Title: PSPTO_5216 Lipoprotein, NLPA family, Pseudomonas syringae

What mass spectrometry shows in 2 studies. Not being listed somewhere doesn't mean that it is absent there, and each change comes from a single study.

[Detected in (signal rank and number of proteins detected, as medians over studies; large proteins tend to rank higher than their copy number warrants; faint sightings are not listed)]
• leaf (Arabidopsis thaliana with Pseudomonas syringae): no. 2600 of 5400 (1 study)

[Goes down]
• Pseudomonas syringae pv. tomato DC3000 cells grown in KB medium | evolved strains after long-term serial passaging vs ancestral strain | 2.5× (n=3)
• Pseudomonas syringae pv. tomato DC3000 cells grown in KB medium | fleQ deletion vs wild type | 1.8× (n=4)